== Streptomyces coelicolor SCO3834 3-Hydroxyacyl-CoA dehydrogenase ==

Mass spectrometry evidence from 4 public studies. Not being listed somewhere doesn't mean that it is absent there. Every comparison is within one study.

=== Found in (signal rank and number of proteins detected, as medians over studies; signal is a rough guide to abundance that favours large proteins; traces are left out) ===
• cultured cells [#930 of 2000 (3 studies, 590 to 1000)]

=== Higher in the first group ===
• 41 h vs 29 h after inoculation (after vs before phosphate depletion), in mycelium of Streptomyces coelicolor M145 from batch fermentations: quantified only in M145 41 h (n=3)
• 65 h vs 33 h after inoculation (after vs before phosphate depletion), in mycelium of Streptomyces coelicolor M1152 from batch fermentations: quantified only in M1152 65 h (n=3)
• strain 2H1A vs wild type, in Streptomyces coelicolor colonies grown on SFM agar: 4.3× (n=3)
• strain 8H1B vs wild type, in Streptomyces coelicolor colonies grown on SFM agar: 1.7× (n=3)
• strain 9H1B vs wild type, in Streptomyces coelicolor colonies grown on SFM agar: 1.7× (n=3)
• atrA overexpression vs empty vector, both in scbA deletion strain, 27 h, in Streptomyces coelicolor A3(2) scbA deletion strains grown on solid 79NG medium: 1.9× (n=3)